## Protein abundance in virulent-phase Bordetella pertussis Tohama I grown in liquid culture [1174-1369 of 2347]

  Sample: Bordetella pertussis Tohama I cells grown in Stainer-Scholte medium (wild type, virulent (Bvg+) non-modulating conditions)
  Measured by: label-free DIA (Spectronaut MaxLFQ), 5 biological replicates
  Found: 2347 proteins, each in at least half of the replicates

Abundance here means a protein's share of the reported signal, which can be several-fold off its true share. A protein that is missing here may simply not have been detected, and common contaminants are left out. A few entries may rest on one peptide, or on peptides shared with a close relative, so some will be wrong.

1174. BP0639 – MaoC-like domain-containing protein — 150 ppm
1175. mreC – Cell shape-determining protein MreC — 150 ppm
1176. BP3003 – Membrane protein — 150 ppm
1177. BP1698 – Exported protein — 150 ppm
1178. BP0665 – Thymidine diphosphoglucose 4,6-dehydratase — 150 ppm
1179. BP0516 – Lipoprotein — 150 ppm
1180. BP0548 – SnoaL-like domain-containing protein — 150 ppm
1181. rsmG – Ribosomal RNA small subunit methyltransferase G — 150 ppm
1182. gcvP – Glycine dehydrogenase (decarboxylating) — 150 ppm
1183. BP2727 – SURF1-like protein — 150 ppm
1184. sdaA – L-serine dehydratase — 150 ppm
1185. BP2806 – Magnesium transporter MgtE — 150 ppm
1186. BP1092 – histidine kinase — 150 ppm
1187. uvrA – UvrABC system protein A — 150 ppm
1188. cvpA – Colicin V production protein — 150 ppm
1189. BP2758 – Exported protein — 150 ppm
1190. lpxA – Acyl-[acyl-carrier-protein]--UDP-N-acetylglucosamine O-acyltransferase — 150 ppm
1191. BP1148 – Purine nucleoside phosphorylase — 150 ppm
1192. BP3122 – Membrane protein — 150 ppm
1193. BP2999 – Thioredoxin — 150 ppm
1194. BP3391 – Uncharacterized protein — 150 ppm
1195. BP2178 – ABC transporter, ATP-binding subunit — 150 ppm
1196. BP0668 – Probable thiolase — 150 ppm
1197. BP0099 – Integral membrane protein — 150 ppm
1198. thiE – Thiamine-phosphate synthase — 150 ppm
1199. BP3686 – GAF domain-containing protein — 150 ppm
1200. BP3522 – Membrane protein — 150 ppm
1201. BP2653 – Exported protein — 150 ppm
1202. BP2402 – Acyl-CoA thioesterase — 150 ppm
1203. BP1985 – Oligopeptide transport integral membrane protein — 150 ppm
1204. rppH – RNA pyrophosphohydrolase — 150 ppm
1205. BP1711 – Transposase — 150 ppm
1206. BP3862 – Extracellular solute-binding protein — 150 ppm
1207. surE – 5'-nucleotidase SurE — 150 ppm
1208. rimI – [Ribosomal protein bS18]-alanine N-acetyltransferase — 150 ppm
1209. BP2286 – Transcriptional regulator (MarR family) — 150 ppm
1210. BP1815 – MOSC domain-containing protein — 150 ppm
1211. mutL – DNA mismatch repair protein MutL — 150 ppm
1212. BP1758 – Probable fatty acid desaturase — 140 ppm
1213. arsC – Arsenate reductase — 140 ppm
1214. BP3667 – GntR family regulatory proteins — 140 ppm
1215. BP3295 – Peptidase — 140 ppm
1216. aroB – 3-dehydroquinate synthase — 140 ppm
1217. BP3176 – Probable GntR-family transcriptional regulator — 140 ppm
1218. BP2589 – DNA-binding protein — 140 ppm
1219. pitA – Phosphate transporter — 140 ppm
1220. BP1239 – Cupin domain-containing protein — 140 ppm
1221. rlmH – Ribosomal RNA large subunit methyltransferase H — 140 ppm
1222. BP2759 – Beta-ketoadipyl-CoA thiolase — 140 ppm
1223. ptsI – Phosphoenolpyruvate-protein phosphotransferase — 140 ppm
1224. BP0774 – Probable GntR-family transcriptional regulator — 140 ppm
1225. sdhD – Succinate dehydrogenase hydrophobic membrane anchor subunit — 140 ppm
1226. livF – High-affinity branched-chain amino acid transport, ATP-binding protein — 140 ppm
1227. BP0498 – LysR-family transcriptional regulator — 140 ppm
1228. BP2475 – Smr domain-containing protein — 140 ppm
1229. BP2226 – Anti-sigma factor antagonist — 140 ppm
1230. BP1122 – AsnC-family transcriptional regulator — 140 ppm
1231. glpR – Glycerol-3-phosphate regulon repressor protein — 140 ppm
1232. purL – Phosphoribosylformylglycinamidine synthase — 140 ppm
1233. BP3175 – CENP-V/GFA domain-containing protein — 140 ppm
1234. mutS – DNA mismatch repair protein MutS — 140 ppm
1235. BP3605 – Phytanoyl-CoA dioxygenase — 140 ppm
1236. lolA – Outer-membrane lipoprotein carrier protein — 140 ppm
1237. BP2869 – DUF2817 domain-containing protein — 140 ppm
1238. mobA – Molybdenum cofactor guanylyltransferase — 140 ppm
1239. BP2583 – Methyltransferase domain-containing protein — 140 ppm
1240. BP0722 – Probable amidase — 140 ppm
1241. BP1986 – ABC transporter, ATP-binding protein — 140 ppm
1242. BP1761 – Probable ATP-binding protein YheS — 140 ppm
1243. BP0529 – Autotransporter — 140 ppm
1244. plsY – Glycerol-3-phosphate acyltransferase — 140 ppm
1245. BP0181 – Exported protein — 140 ppm
1246. cysI – Sulfite reductase — 140 ppm
1247. BP1299 – Acetyltransferase — 140 ppm
1248. pcm – Protein-L-isoaspartate O-methyltransferase — 140 ppm
1249. BP3145 – Glycosyltransferase — 140 ppm
1250. bioC – Malonyl-[acyl-carrier protein] O-methyltransferase — 140 ppm
1251. BP2284 – Conserved hypothetical integral membrane protein — 140 ppm
1252. BP3248 – THIF-type NAD/FAD binding fold domain-containing protein — 140 ppm
1253. BP2765 – Biopolymer transport protein — 140 ppm
1254. hisE – Phosphoribosyl-ATP pyrophosphatase — 140 ppm
1255. dapB – 4-hydroxy-tetrahydrodipicolinate reductase — 140 ppm
1256. BP0518 – RidA family protein — 140 ppm
1257. BP1358 – Exported protein — 140 ppm
1258. paaG – Probable enoyl-CoA hydratase — 140 ppm
1259. BP3402 – Exported protein — 140 ppm
1260. BP2364 – GntR-family transcriptional regulator — 140 ppm
1261. BP2325 – Transferase — 140 ppm
1262. BP1728 – Glutaredoxin — 140 ppm
1263. BP0624 – Substrate-CoA ligase — 140 ppm
1264. BP0581 – 2,5-dihydroxypyridine 5,6-dioxygenase — 140 ppm
1265. BP0208 – Oxidoreductase — 140 ppm
1266. lolD – Lipoprotein-releasing system ATP-binding protein LolD — 140 ppm
1267. ruvC – Crossover junction endodeoxyribonuclease RuvC — 130 ppm
1268. mnmG – tRNA uridine 5-carboxymethylaminomethyl modification enzyme MnmG — 130 ppm
1269. tonB – Protein TonB — 130 ppm
1270. ubiB – Probable ubiquinone biosynthesis protein — 130 ppm
1271. xseA – Exodeoxyribonuclease 7 large subunit — 130 ppm
1272. BP1291 – RES domain-containing protein — 130 ppm
1273. BP0805 – Probable transcriptional regulator — 130 ppm
1274. BP1089 – Membrane protein — 130 ppm
1275. BP1205 – Polyketide cyclase / dehydrase and lipid transport — 130 ppm
1276. cyaE – Protein CyaE — 130 ppm
1277. BP2373 – THUMP domain-containing protein — 130 ppm
1278. BP3138 – Two-component system response regulator — 130 ppm
1279. leuA – 2-isopropylmalate synthase — 130 ppm
1280. nudC – NAD(+) diphosphatase — 130 ppm
1281. queA – S-adenosylmethionine:tRNA ribosyltransferase-isomerase — 130 ppm
1282. BP2039 – Amidase — 130 ppm
1283. BP2301 – Amidohydrolase — 130 ppm
1284. BP3521 – Membrane protein — 130 ppm
1285. BP2688 – Integral membrane zinc-metalloprotease — 130 ppm
1286. serC – Phosphoserine aminotransferase — 130 ppm
1287. BP3308 – Acyl-CoA dehydrogenase — 130 ppm
1288. nodJ – Transport permease protein — 130 ppm
1289. BP3159 – Extracellular solute-binding protein — 130 ppm
1290. mtgA – Biosynthetic peptidoglycan transglycosylase — 130 ppm
1291. BP0325 – Membrane protein — 130 ppm
1292. BP3606 – Potassium channel protein — 130 ppm
1293. BP3060 – Transglycosylase — 130 ppm
1294. BP1036 – Aldo/keto reductase — 130 ppm
1295. BP2333 – Dioxygenase — 130 ppm
1296. moaA – GTP 3',8-cyclase — 130 ppm
1297. BP3052 – Gamma-glutamyltranspeptidase — 130 ppm
1298. BP0337 – Exported protein — 130 ppm
1299. BP3556 – Type-4 uracil-DNA glycosylase — 130 ppm
1300. BP0241 – AAA+ ATPase domain-containing protein — 130 ppm
1301. BP0367 – Membrane protein — 130 ppm
1302. smf – Uncharacterized protein — 130 ppm
1303. BP3729 – Membrane protein — 130 ppm
1304. BP0061 – DNA-binding protein — 130 ppm
1305. BP0045 – Membrane protein — 130 ppm
1306. pstB – Phosphate import ATP-binding protein PstB — 130 ppm
1307. ptlG – Type IV secretion system protein PtlG — 130 ppm
1308. BP1798 – DNA-binding protein — 130 ppm
1309. dbpA – Probable ATP-dependent RNA helicase — 130 ppm
1310. BP0806 – methylaspartate ammonia-lyase — 130 ppm
1311. BP3651 – Membrane protein — 130 ppm
1312. uppP – Undecaprenyl-diphosphatase — 130 ppm
1313. uvrA2 – UvrABC system protein A — 130 ppm
1314. BP1924 – Probable TetR-family transcriptional regulator — 120 ppm
1315. BP0500 – DUF3120 domain-containing protein — 120 ppm
1316. mutM – Formamidopyrimidine-DNA glycosylase — 120 ppm
1317. rpsQ – Small ribosomal subunit protein uS17 — 120 ppm
1318. BP2789 – 4-hydroxythreonine-4-phosphate dehydrogenase — 120 ppm
1319. BP2299 – Cupin type-2 domain-containing protein — 120 ppm
1320. BP0807 – Exported protein — 120 ppm
1321. ubiJ – Ubiquinone biosynthesis accessory factor UbiJ — 120 ppm
1322. BP1471 – Molecular chaperone — 120 ppm
1323. BP3347 – Uncharacterized protein — 120 ppm
1324. dusA – tRNA-dihydrouridine(20/20a) synthase — 120 ppm
1325. BP2885 – Exported protein — 120 ppm
1326. recR – Recombination protein RecR — 120 ppm
1327. bplF – Lipopolysaccharide biosynthesis protein — 120 ppm
1328. rdgC – Recombination-associated protein RdgC — 120 ppm
1329. folB – 7,8-dihydroneopterin aldolase — 120 ppm
1330. BP0506 – Uncharacterized protein — 120 ppm
1331. BP0363 – Probable extracellular solute-binding protein — 120 ppm
1332. BP3499 – Uncharacterized protein — 120 ppm
1333. BP0785 – Mechanosensitive channel protein — 120 ppm
1334. BP3562 – BolA-like protein — 120 ppm
1335. BP1292 – Exported protein — 120 ppm
1336. BP1477 – LysR family transcriptional regulator — 120 ppm
1337. BP3818 – Prepilin leader peptidase/N-methyltransferase — 120 ppm
1338. BP2057 – Quaternary amine transport ATP-binding protein — 120 ppm
1339. BP2489 – DUF1841 family protein — 120 ppm
1340. glnG – DNA-binding transcriptional regulator NtrC — 120 ppm
1341. BP3846 – TetR family transcriptional regulator — 120 ppm
1342. BP3401 – AB hydrolase-1 domain-containing protein — 120 ppm
1343. BP0294 – Putative 5'(3')-deoxyribonucleotidase — 120 ppm
1344. BP2636 – Exported protein — 120 ppm
1345. BP2071 – Molybdenum-binding protein — 120 ppm
1346. BP1257 – Membrane protein — 120 ppm
1347. BP1202 – TetR-family transcriptional regulator — 120 ppm
1348. BP0459 – Membrane protein — 120 ppm
1349. BP0398 – Membrane protein — 120 ppm
1350. serA – 2-oxoglutarate reductase — 120 ppm
1351. holA – DNA polymerase III subunit delta — 120 ppm
1352. BP0077 – Exported protein — 120 ppm
1353. ispH – 4-hydroxy-3-methylbut-2-enyl diphosphate reductase — 120 ppm
1354. BP1706 – Probable ATP-binding protein YbiT — 120 ppm
1355. BP3693 – LysR family regulatoy protein — 120 ppm
1356. BP1907 – Exported protein — 120 ppm
1357. BP0569 – SAM-dependent MTase RsmB/NOP-type domain-containing protein — 120 ppm
1358. paaX – Phenylacetic acid degradation operon negative regulatory protein — 120 ppm
1359. fdx – 2Fe-2S ferredoxin — 120 ppm
1360. BP0725 – Probable ABC transporter, permease protein — 120 ppm
1361. BP1218 – Exported protein — 120 ppm
1362. murA – UDP-N-acetylglucosamine 1-carboxyvinyltransferase — 120 ppm
1363. BP3009 – D-amino acid dehydrogenase small subunit — 110 ppm
1364. BP2298 – Aminobutyrate aminotransferase — 110 ppm
1365. BP0983 – LysR-family transcriptional regulator — 110 ppm
1366. BP3217 – OsmC-like protein — 110 ppm
1367. prfC – Peptide chain release factor 3 — 110 ppm
1368. BP1543 – Ribbon-helix-helix domain-containing protein — 110 ppm
1369. BP0204 – Restriction endonuclease — 110 ppm